**COMPASS component SDC1 (SDC1), Saccharomyces cerevisiae [Q03323]**

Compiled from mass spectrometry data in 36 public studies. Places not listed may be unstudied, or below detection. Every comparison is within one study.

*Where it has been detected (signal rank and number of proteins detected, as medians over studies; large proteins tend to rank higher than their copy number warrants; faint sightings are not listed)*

colonies [rank 920 of 2500 (1 study)]
cultured cells [rank 1800 of 3600 (33 studies, middle half 1300 to 2300)]

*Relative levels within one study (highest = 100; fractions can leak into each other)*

fractions of cultured cells: 30 kDa filter retentate 100, 50 kDa filter retentate 73, 100 kDa filter retentate 43

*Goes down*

Saccharomyces cerevisiae chemostat cultures at dilution rate 0.2 per hour | nitrogen limitation (C/N 30) vs carbon limitation | 1.5× (n=2)
Saccharomyces cerevisiae chemostat cultures at dilution rate 0.2 per hour | nitrogen limitation (C/N 50) vs carbon limitation | 1.5× (n=2)

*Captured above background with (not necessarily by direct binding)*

anti-FLAG pull-downs from Saccharomyces cerevisiae cells | FLAG-tagged Jlp2 pull-down vs HA-tagged Jlp2 control | quantified only in Jlp2-FLAG (n=4)